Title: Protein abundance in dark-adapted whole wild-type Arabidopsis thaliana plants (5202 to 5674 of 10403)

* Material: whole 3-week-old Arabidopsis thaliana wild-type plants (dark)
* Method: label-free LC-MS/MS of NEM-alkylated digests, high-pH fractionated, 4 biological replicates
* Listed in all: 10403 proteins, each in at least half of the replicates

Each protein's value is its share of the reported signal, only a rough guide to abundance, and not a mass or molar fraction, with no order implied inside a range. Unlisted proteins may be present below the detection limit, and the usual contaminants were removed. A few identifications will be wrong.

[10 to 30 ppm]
* 2ODDC23.1 Homoarginine-6-hydroxylase 2-ODD-C23.1
* 4CL1 4-coumarate--CoA ligase 1
* AAC42 DNA-directed RNA polymerase family protein
* ABA2 Xanthoxin dehydrogenase
* ABCB1 ABC transporter B family member 1
* ABCB16 ABC transporter B family member 16
* ABCF3 ABC transporter F family member 3
* ABCG34 ABC transporter G family member 34
* ACLA-2 ATP-citrate synthase alpha chain protein 2
* ACR3 ACT domain-containing protein ACR3
* ACX1.2 Putative peroxisomal acyl-coenzyme A oxidase 1.2
* ACX3 Acyl-coenzyme A oxidase 3, peroxisomal
* AHB1 Anaerobic nitrite reductase AHB1
* AL6 Alfin-like 6
* ALA5 Probable phospholipid-transporting ATPase 5
* ALKBH9B 2-oxoglutarate (2OG) and Fe(II)-dependent oxygenase superfamily protein
* allantoinase Allantoinase
* AP22.35 CLK4-associating serine/arginine-rich protein
* ARF3 ADP-ribosylation factor 3
* ARP2 Large ribosomal subunit protein uL3y
* ARP7 Actin-related protein 7
* ASK18 SKP1-like protein 18
* At1g04970 Putative BPI/LBP family protein At1g04970
* At1g05840 Eukaryotic aspartyl protease family protein
* At1g06380 Ribosomal protein L1p/L10e family
* At1g11905 Endoplasmic reticulum transmembrane protein
* At1g12830 F13K23.8 protein
* AT1G13160 Protein SDA1
* At1g15320 Seed dormancy control protein
* AT1G15410 Aspartate-glutamate racemase family
* At1g19370 F18O14.9
* At1g19860 Zinc finger C-x8-C-x5-C-x3-H type family protein
* At1g22060 Sporulation-specific protein
* At1g23170 Transmembrane protein
* At1g24300 GYF domain-containing protein
* At1g26460 Pentatricopeptide repeat-containing protein At1g26460, mitochondrial
* At1g27595 Symplekin
* At1g29800 RING/FYVE/PHD-type zinc finger family protein
* At1g31550 GDSL esterase/lipase At1g31550
* At1g32360 Zinc finger CCCH domain-containing protein 12
* At1g33050 Dentin sialophosphoprotein-like
* At1g33170 Probable methyltransferase PMT18
* At1g42480 TLR4 regulator/MIR-interacting MSAP protein
* At1g48090 Calcium-dependent lipid-binding family protein
* At1g52730 AT1G52730 protein
* At1g55265 At1g55265
* At1g58025 DNA-binding bromodomain-containing protein
* AT1G58110 Basic-leucine zipper (BZIP) transcription factor family protein
* At1g61690 At1g61690
* At1g63980 D111/G-patch domain-containing protein
* At1g65560 Zinc-binding dehydrogenase family protein
* At1g68185 At1g68185
* At1g68440 At1g68440/T2E12_1
* At1g69070 Nucleolar-like protein
* At1g69210 At1g69210/F4N2_11
* At1g72550 phenylalanine--tRNA ligase
* At1g73090 WD repeat protein
* At1g74260 Probable phosphoribosylformylglycinamidine synthase, chloroplastic/mitochondrial
* At2g03270 DNA-binding protein
* At2g03780 Translin family protein
* At2g04340 At2g04340
* At2g10960 BSD domain-containing protein
* At2g14045 At2g14045
* AT2G17070 Eukaryotic translation initiation factor 3 subunit A
* At2g18990 Thioredoxin domain-containing protein 9 homolog
* At2g19270 At2g19270
* At2g19460 DUF3511 domain protein (DUF3511)
* At2g19550 Alpha/beta-Hydrolases superfamily protein
* At2g21390 Coatomer subunit alpha-2
* At2g22400 S-adenosyl-L-methionine-dependent methyltransferases superfamily protein
* At2g23390 Acyl-CoA
* At2g23890 HAD-superfamily hydrolase, subfamily IG, 5'-nucleotidase
* At2g24230 Probable LRR receptor-like serine/threonine-protein kinase At2g24230
* At2g25270 Transmembrane protein
* At2g25320 TRAF-like family protein
* At2g25480 TPX2 (Targeting protein for Xklp2) protein family
* At2g25510 Transmembrane protein
* At2g25605 At2g25605
* At2g27535 Ribosomal protein L10A family protein
* At2g27730 Uncharacterized protein At2g27730, mitochondrial
* At2g30105 LRR repeats and ubiquitin-like domain-containing protein At2g30105
* At2g30170 Probable protein phosphatase 2C 26
* At2g30660 Probable 3-hydroxyisobutyryl-CoA hydrolase 3
* At2g32030 Acyl-CoA N-acyltransferases (NAT) superfamily protein
* At2g34300 Probable methyltransferase PMT25
* At2g34810 Berberine bridge enzyme-like 16
* At2g34970 eIF-2B GDP-GTP exchange factor subunit epsilon
* At2g35920 RNA helicase
* At2g42150 DNA-binding bromodomain-containing protein
* At2g44200 At2g44200/F6E13.34
* AT2G45010 PLAC8 family protein
* At2g45250 Integral membrane hemolysin-III-like protein
* At2g47850 Zinc finger CCCH domain-containing protein 32
* AT2S1 2S seed storage protein 1
* At3g01980 NAD(P)-binding Rossmann-fold superfamily protein
* At3g02930 Weak chloroplast movement under blue light protein (DUF827)
* At3g04560 F7O18.3 protein
* At3g04760 Pentatricopeptide repeat-containing protein At3g04760, chloroplastic
* At3g05810/F10A16_10 IGR motif protein
* At3g13180 NOL1/NOP2/sun family protein / antitermination NusB domain-containing protein
* At3g13882 Ribosomal protein L34
* At3g15351 p53 and DNA damage-regulated protein 1
* At3g15710 signal peptidase I
* At3g17680 Kinase interacting (KIP1-like) family protein
* At3g17800 UV-B-induced protein At3g17800, chloroplastic
* At3g27230 At3g27230
* At3g29760 Haloacid dehalogenase-like hydrolase (HAD) superfamily protein
* At3g45770 Enoyl-[acyl-carrier-protein] reductase, mitochondrial
* At3g47490 HNH endonuclease
* At3g47560 Alpha/beta-Hydrolases superfamily protein
* At3g47850 tRNA (Ile)-lysidine synthase
* At3g54680 AT3g54680/T5N23_40
* At3g56060 AT3g56060/F18O21_20
* At3g56510 At3g56510
* At3g56720 Pre-mRNA-splicing factor
* At3g60360 Probable U3 small nucleolar RNA-associated protein 11
* At3g60440 Phosphoglycerate mutase family protein
* At3g62400 Cytochrome c oxidase subunit 5C-2
* At3g63510 tRNA-dihydrouridine synthase
* At4g00585 Transmembrane protein
* At4g01210 Glycosyl transferase family 1 protein
* At4g06599 Ubiquitin-like domain-containing CTD phosphatase
* At4g08330 FLZ-type domain-containing protein
* At4g09150 T-complex protein 11
* At4g09450 Duplicated homeodomain-like superfamily protein
* At4g10030 Alpha/beta-Hydrolases superfamily protein
* At4g10100 Molybdopterin synthase sulfur carrier subunit
* At4g11410 NAD(P)-binding Rossmann-fold superfamily protein
* At4g12130 Putative transferase At4g12130, mitochondrial
* At4g14145 At4g14145
* At4g14360 Probable methyltransferase PMT3
* At4g16563 Probable aspartyl protease At4g16563
* At4g20160 Golgin family A protein
* AT4G20720 Dentin sialophosphoprotein-like protein
* At4g21890 At4g21890
* At4g24200 Transcription elongation factor (TFIIS) family protein
* At4g24780 Probable pectate lyase 18
* At4g27120 DDRGK domain-containing protein 1
* At4g27450 AT4g27450/F27G19_50
* At4g27680 26S proteasome regulatory particle chain RPT6-like protein
* At4g28020 tRNA-thr(GGU) m(6)t(6)A37 methyltransferase
* At4g29240 Extensin-like protein
* At4g29440 Regulator of Vps4 activity in the MVB pathway protein
* AT4G30330 Small nuclear ribonucleoprotein E
* At4g30600 AT4g30600/F17I23_60
* At4g33380 AT4g33380/F17M5_140
* At4g38930 Putative ubiquitin-dependent proteolytic protein
* At4g40000 S-adenosyl-L-methionine-dependent methyltransferases superfamily protein
* At5g01390/T10O8_100 DNAJ heat shock family protein
* At5g02280 Trafficking protein particle complex subunit
* At5g05200 Uncharacterized aarF domain-containing protein kinase At5g05200, chloroplastic
* At5g06400 Putative pentatricopeptide repeat-containing protein At5g06400, mitochondrial
* At5g08400 Structural maintenance of chromosomes-like protein, putative (DUF3531)
* At5g08650 Translation factor GUF1 homolog, chloroplastic
* At5g09995 Transmembrane protein
* At5g11070 Uncharacterized protein At5g11070
* At5g11760 AT5g11760/T22P22_150
* At5g13380 Auxin-responsive GH3 family protein
* At5g14230 Ankyrin
* AT5G21060 Homoserine dehydrogenase
* At5g22020 At5g22020
* At5g23250 Succinate--CoA ligase [ADP-forming] subunit alpha-2, mitochondrial
* AT5G30495 Fcf2 pre-rRNA processing protein
* At5g33300 At5g33300
* AT5G38840 Kanadaptin-like protein
* At5g45590/K2N11_6 Ribosomal protein L35
* At5g47090 AT5g47090/K14A3_4
* At5g48380 Probably inactive leucine-rich repeat receptor-like protein kinase At5g48380
* At5g48660 Endoplasmic reticulum transmembrane protein
* At5g59480 Haloacid dehalogenase-like hydrolase (HAD) superfamily protein
* At5g61310 Probable cytochrome c oxidase subunit 5C-3
* At5g66420 AT5G66420 protein
* ATMAP4K Protein kinase superfamily protein
* ATMRK1 non-specific serine/threonine protein kinase
* ATNITR2 At5g62720
* ATPEP1 Ribosome biogenesis protein BOP1 homolog
* ATTI6 Defensin-like protein 197
* AUL1 Auxin-like 1 protein
* AUXILIN-LIKE1 Chaperone DnaJ-domain superfamily protein
* B'GAMMA Serine/threonine protein phosphatase 2A 59 kDa regulatory subunit B' gamma isoform
* BGAL5 Beta-galactosidase
* BGLU42 Beta-glucosidase 42
* BHLH80 Transcription factor bHLH80
* BSK11 Serine/threonine-protein kinase BSK
* BSK7 Serine/threonine-protein kinase BSK7
* BZIP19 Basic leucine zipper 19
* CAMTA6 Calmodulin-binding transcription activator
* CBL2 Calcineurin B-like protein 2
* CBSCBSPB5 CBS domain-containing protein CBSCBSPB5
* CBSDUFCH1 Putative DUF21 domain-containing protein At3g13070, chloroplastic
* CCaP2 Cytosolic calcium-binding protein 2
* CCB2 Protein COFACTOR ASSEMBLY OF COMPLEX C SUBUNIT B CCB2, chloroplastic
* CCME Cytochrome c-type biogenesis protein CcmE homolog, mitochondrial
* CCMH Cytochrome c-type biogenesis CcmH-like mitochondrial protein
* CER16 Protein ECERIFERUM 16
* CIPK12 CBL-interacting serine/threonine-protein kinase 12
* CKB3 Casein kinase II subunit beta
* CKL12 Casein kinase 1-like protein 12
* COAE Dephospho-CoA kinase
* COG7 Conserved oligomeric Golgi complex subunit 7
* CPK1 Calcium-dependent protein kinase 1
* CPK5 Calcium-dependent protein kinase 5
* CPK9 Calcium-dependent protein kinase 9
* CPSF100 Cleavage and polyadenylation specificity factor subunit 2
* CRK41 Cysteine-rich RLK (RECEPTOR-like protein kinase) 41
* CRTISO Prolycopene isomerase, chloroplastic
* CTN Splicing factor Cactin
* CUL4 Cullin-4
* CYB Transmembrane emp24 domain-containing protein p24delta4
* CYP65 Peptidyl-prolyl cis-trans isomerase CYP65
* CYP71 Peptidyl-prolyl cis-trans isomerase CYP71
* CYP71B26 Cytochrome P450, family 71, subfamily B, polypeptide 26
* CYTC-2 Cytochrome c-2
* DBR4 Double-stranded RNA-binding protein 4
* DEGP9 Protease Do-like 9
* DELTA-OAT Ornithine aminotransferase, mitochondrial
* DGD2 Digalactosyldiacylglycerol synthase 2, chloroplastic
* DGK3 Diacylglycerol kinase 3
* DGK5 Diacylglycerol kinase 5
* DHS Deoxyhypusine synthase
* DLD D-lactate dehydrogenase [cytochrome], mitochondrial
* DPD1 Exonuclease DPD1, chloroplastic/mitochondrial
* DRB2 Double-stranded RNA-binding protein 2
* DRG1 Developmentally-regulated G-protein 1
* DRM1 Dormancy-associated protein 1
* DRT111 DNA-damage-repair/toleration protein 111
* EBS Chromatin remodeling protein EBS
* ECH Golgi apparatus membrane protein-like protein ECHIDNA
* ECI2 Enoyl-CoA delta isomerase 2, peroxisomal
* ECT1 Evolutionarily conserved C-terminal region 1
* EDA30 Protein EMBRYO SAC DEVELOPMENT ARREST 30
* EDS1 Protein EDS1
* EDS5H Protein DETOXIFICATION
* EGY1 Probable zinc metalloprotease EGY1, chloroplastic
* EIF2A Eukaryotic translation initiation factor 2 subunit alpha
* ELF5 Proline-rich family protein
* EMB1067 2'-phosphotransferase
* EMB975 Pentatricopeptide repeat-containing protein At2g01860
* ENO3 Cytosolic enolase 3
* ENODL13 Early nodulin-like protein 13
* EPSIN3 Clathrin interactor EPSIN 3
* ERABP1 Auxin-binding protein 1
* EREL1 PX domain-containing protein EREL1
* EXLA1 Expansin-like A1
* EXO70H7 Exocyst subunit Exo70 family protein
* Expansin Expansin-A11
* F14K14.16 F24J5.3
* F15N18_190 At5g11600
* F18B3.70 Esterase/lipase/thioesterase family protein
* F1P2.140 Alpha/beta-Hydrolases superfamily protein
* F22D16.19 F22D16.19 protein
* F24M12.140 Altered inheritance of mitochondria protein
* F24M12.40 soluble epoxide hydrolase
* F27K19_140 Haloacid dehalogenase-like hydrolase (HAD) superfamily protein
* F9F8.12 Outer membrane OMP85 family protein
* FBN5 Fibrillin-5, chloroplastic
* FIS1A Mitochondrial fission 1 protein A
* FLDH NAD(P)-binding Rossmann-fold superfamily protein
* FLN2 Fructokinase-like 2, chloroplastic
* FLXL3 Protein FLX-like 3
* FMOGS-OX3 Flavin-containing monooxygenase FMO GS-OX3
* FOCL1 At2g16630
* FUT4 Probable fucosyltransferase 4
* GB210 Nuclear pore complex protein GP210
* GER1 GDP-L-fucose synthase 1
* GGH1 Gamma-glutamyl hydrolase 1
* GLCAT14A Beta-glucuronosyltransferase GlcAT14A
* GLN1-5 Glutamine synthetase cytosolic isozyme 1-5
* GLR3.7 Glutamate receptor 3.7
* GLR36 Glutamate receptor
* GLY1 Glycerol-3-phosphate dehydrogenase [NAD(+)] 2, chloroplastic
* GSTF11 Glutathione S-transferase F11
* GSTU4 Glutathione S-transferase U4
* GSTU7 Glutathione S-transferase U7
* HB5 Homeobox-leucine zipper protein
* HBS1 Translation elongation factor EF1A/initiation factor IF2gamma family protein
* HBT CDC27 family protein
* HCAR 7-hydroxymethyl chlorophyll a reductase, chloroplastic
* HCF145 At5g08720
* HCF153 AT4g31560
* HDA14 Histone deacetylase 14, chloroplastic
* HDA19 Histone deacetylase 19
* HDC1 Zinc finger CCCH domain protein
* HEMA1 Glutamyl-tRNA reductase 1, chloroplastic
* HGL1 Heteroglycan glucosidase 1
* HIR4 Hypersensitive-induced response protein 4
* HMGB10 High mobility group B protein 10
* HMGB13 High mobility group B protein 13
* HMGB2 High mobility group B protein 2
* HSP70-14 Heat shock 70 kDa protein 14
* HSPRO2 Nematode resistance protein-like HSPRO2
* IMK2 Probably inactive leucine-rich repeat receptor-like protein kinase IMK2
* IMK3 Probable leucine-rich repeat receptor-like protein kinase IMK3
* IMPA3 Importin subunit alpha-3
* IOS1 LRR receptor-like serine/threonine-protein kinase IOS1
* IQD3 Protein IQ-DOMAIN 3
* ISPD 2-C-methyl-D-erythritol 4-phosphate cytidylyltransferase, chloroplastic
* ISS1 Aromatic aminotransferase ISS1
* JMJ24 E3 ubiquitin-protein ligase JMJ24
* JMJD5 2-oxoglutarate (2OG) and Fe(II)-dependent oxygenase superfamily protein
* KIN11 SNF1-related protein kinase catalytic subunit alpha KIN11
* KIN13B Kinesin-like protein KIN-13B
* KIN2 Stress-induced protein KIN2
* LACS8 Long chain acyl-CoA synthetase 8
* LFR Armadillo repeat-containing protein LFR
* LHCB1.1 Chlorophyll a-b binding protein 2, chloroplastic
* LIMYB L10-interacting MYB domain-containing protein
* LINC2 Nuclear matrix constituent protein-like protein
* LNK2 Agglutinin-like protein
* LOX4 Lipoxygenase 4, chloroplastic
* LPXC1 Probable UDP-3-O-acyl-N-acetylglucosamine deacetylase 1, mitochondrial
* LSM3A Sm-like protein LSM3A
* LYSA1 Diaminopimelate decarboxylase 1, chloroplastic
* MAEA Protein MAEA homolog
* map4kalpha2 MAP kinase
* MCM6 DNA replication licensing factor MCM6
* MDH9.17 BRISC and BRCA1-A complex member 2
* MDH9.19 ATP binding microtubule motor family protein
* MED23 Mediator of RNA polymerase II transcription subunit
* MEE14 CCG-binding protein 1
* MFC19.19 Leucine-rich repeat (LRR) family protein
* MGD8.14 COMPLEX 1 LYR-like protein
* MIP1 MND1-interacting protein 1
* MJB24.4 Thioredoxin superfamily protein
* MJH22.10 At5g63040
* MKS1 Protein MKS1
* MLN1.18 At5g44250
* MMT1 Methionine S-methyltransferase
* MNU2 Emb|CAB71880.1
* MOCS2 Molybdopterin synthase catalytic subunit
* MPK6 Mitogen-activated protein kinase 6
* MPK8 Mitogen-activated protein kinase 8
* MQB2.16 Phosphoglycerate mutase family protein
* MQJ16.2 ZPR1 zinc-finger domain protein
* MQM1.23 DUF3794 domain-containing protein
* MRG7.15 Casein kinase-like protein
* MSG15.9 AT5g52010/MSG15_9
* MSR1 Protein MANNAN SYNTHESIS-RELATED 1
* MWD22.7 RNA methyltransferase
* MXC9.8 At5g12120
* MXF12.90 Acyltransferase-like protein
* MYH9.17 Sorbin/SH3 domain protein
* NAC016 NAC domain containing protein 16
* NAT6 Nucleobase-ascorbate transporter 6
* NKS1 Ubiquitin-associated protein (DUF1068)
* NOC3 Nucleolar complex-associated protein 3
* NOV Protein NO VEIN
* NPC6 Non-specific phospholipase C6
* NPU ATP-dependent helicase/deoxyribonuclease subunit B
* NRPB3 DNA-directed RNA polymerases II, IV and V subunit 3
* NRPB9B RNA polymerases M/15 Kd subunit
* NRPD4 DNA-directed RNA polymerases IV and V subunit 4
* NRT3.1 High-affinity nitrate transporter 3.1
* NSP1 Thiohydroximate-O-sulfate sulfur/sulfate-lyase (nitrile-forming) NSP1
* NTRC NADPH-dependent thioredoxin reductase 3
* NUDT15 Nudix hydrolase 15, mitochondrial
* NUDT16 Nudix hydrolase 16, mitochondrial
* NUDT7 Nudix hydrolase 7
* OFUT35 O-fucosyltransferase 35
* OFUT39 O-fucosyltransferase 39
* OSB4 Protein OSB4, chloroplastic
* OTU4 OVARIAN TUMOR DOMAIN-containing deubiquitinating enzyme 4
* P4H9 Probable prolyl 4-hydroxylase 9
* PAA2 Copper-transporting ATPase PAA2, chloroplastic
* PAH1 Phosphatidate phosphatase PAH1
* PAL2 Phenylalanine ammonia-lyase 2
* PAP17 Purple acid phosphatase 17
* PAS1 Peptidyl-prolyl cis-trans isomerase PASTICCINO1
* PBE2 Proteasome subunit beta type-5-B
* PBS1 Serine/threonine-protein kinase PBS1
* PCMP-H38 Pentatricopeptide repeat-containing protein At5g48910
* PDX12 Pyridoxal 5'-phosphate synthase-like subunit PDX1.2
* PER52 Peroxidase 52
* PES1 Phytyl ester synthase 1, chloroplastic
* PEX19-1 Peroxisome biogenesis protein 19-1
* PHGAP1 Rho GTPase activation protein (RhoGAP) with PH domain-containing protein
* PIP1-3 Aquaporin PIP1-3
* PKL CHD3-type chromatin-remodeling factor PICKLE
* PMEPCRF Pectinesterase
* PPC4-2 Probable protein phosphatase 2C 21
* PPOX2 Pyridoxine/pyridoxamine 5'-phosphate oxidase 2
* PRB1 Pathogenesis-related protein 1
* PRL1 Protein pleiotropic regulatory locus 1
* PRORP1 Proteinaceous RNase P 1, chloroplastic/mitochondrial
* PSI1 Protein PSK SIMULATOR 1
* PTI11 PTI1-like tyrosine-protein kinase 1
* PU1 Pullulanase 1, chloroplastic
* PUB12 U-box domain-containing protein 12
* PURU1 Formyltetrahydrofolate deformylase 1, mitochondrial
* PUX13 Plant UBX domain-containing protein 13
* PVA43 Vesicle-associated protein 4-3
* QC Glutaminyl cyclase
* QQT2 GPN-loop GTPase QQT2
* RABE1D Ras-related protein RABE1d
* RABF2A Ras-related protein RABF2a
* RAP RAP domain-containing protein, chloroplastic
* RBL15 RHOMBOID-like protein 15
* RDA2 Receptor-like serine/threonine-protein kinase
* RHM3 Rhamnose biosynthesis 3
* RLM3 Disease resistance protein (TIR-NBS class)
* RLP53 Receptor-like protein 53
* RNC4 Ribonuclease III family protein
* RPL12A Large ribosomal subunit protein bL12cz
* RPP1B Large ribosomal subunit protein P1z
* RPP5 ADP-ribosyl cyclase/cyclic ADP-ribose hydrolase
* RSW3 Glycosyl hydrolases family 31 protein
* RZ1B Glycine-rich RNA-binding protein RZ1B
* SAP1 Zinc finger A20 and AN1 domain-containing stress-associated protein 1
* SAP11 Zinc finger AN1 and C2H2 domain-containing stress-associated protein 11
* SAT5 Serine acetyltransferase 5
* SBT1.5 Subtilisin-like protease SBT1.5
* SBTI1.1 Subtilisin-like protease SBT1.1
* SCA3 DNA-directed RNA polymerase
* SCPL10 Serine carboxypeptidase-like 10
* SDH7A Succinate dehydrogenase subunit 7A, mitochondrial
* SEC15B Exocyst complex component SEC15B
* SEC5B Exocyst complex component SEC5
* SEC6 Exocyst complex component SEC6
* SFH1 Phosphatidylinositol/phosphatidylcholine transfer protein SFH1
* SIA1 Sialyltransferase-like protein 1
* SL1 Protein SEEDLING LETHAL 1, chloroplastic
* SPS3 Solanesyl diphosphate synthase 3, chloroplastic/mitochondrial
* SPT16 FACT complex subunit SPT16
* SPX2 SPX domain-containing protein 2
* SRK2B Serine/threonine-protein kinase SRK2B
* SSL3 Protein STRICTOSIDINE SYNTHASE-LIKE 3
* STL2P SEC12-like protein 2
* SUMO1 Small ubiquitin-related modifier 1
* SWC4 SWR1-complex protein 4
* SYNC2 Asparagine--tRNA ligase, cytoplasmic 2
* SYP21 Syntaxin-21
* T12C14_150 DNA mismatch repair protein
* T16O11.15 At3g08910
* T19K24.16 At5g44730
* T21J18_70 Sterile alpha motif (SAM) domain-containing protein
* T5P19_110 GroES-like zinc-binding alcohol dehydrogenase family protein
* T9C5.90 Uncharacterized protein T9C5.90
* TCP10 Transcription factor TCP10
* TCP24 Transcription factor TCP24
* TENA_E Bifunctional TENA-E protein
* TFL2 Like heterochromatin protein (LHP1)
* TGA2 Transcription factor TGA2
* THA2 Probable low-specificity L-threonine aldolase 2
* TIM14-1 Mitochondrial import inner membrane translocase subunit TIM14-1
* TOM1 Tobamovirus multiplication protein 1
* TPST Protein-tyrosine sulfotransferase
* TRM4 LONGIFOLIA protein
* TRN2 Protein TORNADO 2
* U2AF65B Splicing factor U2af large subunit B
* UGE3 Bifunctional UDP-glucose 4-epimerase and UDP-xylose 4-epimerase 3
* UGT74B1 UDP-glycosyltransferase 74B1
* UNE6 LUC7 related protein
* VIII-1 Myosin-1
* VIP6 Protein CTR9 homolog
* VPS2.2 Vacuolar protein sorting-associated protein 2 homolog 2
* VPS35A Vacuolar protein sorting-associated protein 35A
* VTE4 Tocopherol O-methyltransferase, chloroplastic
* WDL1 WVD2-like 1
* WIT1 WPP domain-interacting tail-anchored protein 1
* WRKY33 Probable WRKY transcription factor 33
* XIF Myosin-like protein XIF
* XLG2 Extra-large guanine nucleotide-binding protein 2
* XRN4 5'-3' exoribonuclease 4
* XTH18 Probable xyloglucan endotransglucosylase/hydrolase protein 18
* XTH23 Probable xyloglucan endotransglucosylase/hydrolase protein 23
* XTH31 Xyloglucan endotransglucosylase/hydrolase protein 31
* XTH32 Probable xyloglucan endotransglucosylase/hydrolase protein 32
* XTH8 Probable xyloglucan endotransglucosylase/hydrolase protein 8
* ycf2-A Protein Ycf2
* YLMG1-2 YlmG homolog protein 1-2, chloroplastic
* ZDS1 Zeta-carotene desaturase, chloroplastic/chromoplastic
* ZEP Zeaxanthin epoxidase, chloroplastic
* ZR3 Zim17-type zinc finger protein